## KIF1BP KIF1 binding protein in Sus scrofa

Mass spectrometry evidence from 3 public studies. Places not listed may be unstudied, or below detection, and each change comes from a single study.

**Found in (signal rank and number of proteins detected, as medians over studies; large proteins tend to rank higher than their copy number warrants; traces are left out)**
- distal colon	no. 1200 of 3200 (1 study)
- proximal colon	no. 2400 of 3500 (1 study)
- left atrium	no. 3200 of 5200 (1 study)
- granulosa cells	no. 2900 of 4300 (1 study)
- left ventricle	no. 3400 of 5000 (1 study)
- right atrium	no. 3500 of 5200 (1 study)